Uncharacterized oxidoreductase YghA (ZMO0309), Zymomonas mobilis

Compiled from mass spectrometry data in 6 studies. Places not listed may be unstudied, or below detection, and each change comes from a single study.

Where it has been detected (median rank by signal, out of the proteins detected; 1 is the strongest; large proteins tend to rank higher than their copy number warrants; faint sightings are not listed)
- cultured cells — no. 680 of 1500 (6 studies, 250 to 940)

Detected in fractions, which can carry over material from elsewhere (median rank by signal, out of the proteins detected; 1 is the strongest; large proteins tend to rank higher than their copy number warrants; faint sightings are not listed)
- cultured cells, culture medium — no. 150 of 1200 (1 study)

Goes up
- cell pellets of Zymomonas mobilis ZM4 expressing Caulobacter crescentus glycosyl hydrolase GH3; cellobiose-adapted growth vs glucose growth: 5.7x (n=3)
- cell pellets of Zymomonas mobilis ZM4 expressing Caulobacter crescentus glycosyl hydrolase GH3; sucrose-adapted growth vs glucose growth: 3.9x (n=3)
- extracellular fraction (culture supernatant) of Zymomonas mobilis ZM4 expressing Caulobacter crescentus glycosyl hydrolase GH3; cellobiose-adapted growth vs glucose growth: 2.3x (n=3)
- extracellular fraction (culture supernatant) of Zymomonas mobilis ZM4 expressing Caulobacter crescentus glycosyl hydrolase GH3; sucrose-adapted growth vs glucose growth: 2x (n=3)
- Zymomonas mobilis ZM4 cells grown in rich medium with glucose; aerobic vs anaerobic growth, rich medium, growth phase: 4.7x (n=3)
- Zymomonas mobilis ZM4 cells grown in rich medium with glucose; aerobic vs anaerobic growth, rich medium, stationary phase: 4.6x (n=3)
- Zymomonas mobilis ZM4 cells grown in minimal medium with glucose vs Zymomonas mobilis ZM4 cells grown in rich medium with glucose; minimal vs rich medium, anaerobic, growth phase: 3.1x (n=3)
- Zymomonas mobilis ZM4 cells grown in minimal medium with glucose vs Zymomonas mobilis ZM4 cells grown in rich medium with glucose; minimal vs rich medium, anaerobic, stationary phase: 1.5x (n=3)
- anaerobic minimal-medium cultures of Zymomonas mobilis ZM4 grown on glucose; ammonium-limited shift to N2 fixation (2 h) vs ammonium-replete control at 2 h: 2x (n=2)
- anaerobic minimal-medium cultures of Zymomonas mobilis ZM4 grown on glucose; 6 h vs first sample during ammonium-limited shift to N2 fixation: 6.5x (n=3)
- Zymomonas mobilis ZM4 cultures grown anaerobically; 0.15 M isobutanol vs untreated minimal medium: 1.6x (n=4)

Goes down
- Zymomonas mobilis ZM4 cultures grown anaerobically; 25% hydrolysate vs minimal medium: 1.6x (n=3)
- Zymomonas mobilis ZM4 cultures grown anaerobically; 50% hydrolysate vs minimal medium: 2x (n=3)